ZFP36L1 ZFP36 ring finger protein like 1, Sus scrofa

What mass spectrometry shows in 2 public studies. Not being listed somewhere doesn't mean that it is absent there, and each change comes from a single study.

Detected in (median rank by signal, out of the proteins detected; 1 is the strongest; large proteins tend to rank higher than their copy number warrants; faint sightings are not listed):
* IPEC-J2 cells — #700 of 2000 (1 study)
* IPEC-J2 cells (Sus scrofa with Salmonella enterica) — #770 of 2100 (1 study)
* endometrium — #2800 of 5100 (1 study)